Title: Equus caballus SYNPO, Synaptopodin

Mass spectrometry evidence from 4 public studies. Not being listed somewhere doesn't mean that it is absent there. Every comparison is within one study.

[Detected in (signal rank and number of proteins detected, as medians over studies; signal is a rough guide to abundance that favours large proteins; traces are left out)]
deep digital flexor tendon [no. 1600 of 3900 (1 study)]
superficial digital flexor tendon [no. 1800 of 4600 (1 study)]
left ventricle [no. 2000 of 4500 (1 study)]
common digital extensor tendon [no. 1900 of 3800 (1 study)]
right ventricle [no. 2200 of 4600 (1 study)]
myofibroblasts [no. 1900 of 3200 (1 study)]
articular cartilage [no. 1900 of 3000 (1 study)]
left atrium [no. 2400 of 4500 (1 study)]
right atrium [no. 2600 of 4800 (1 study)]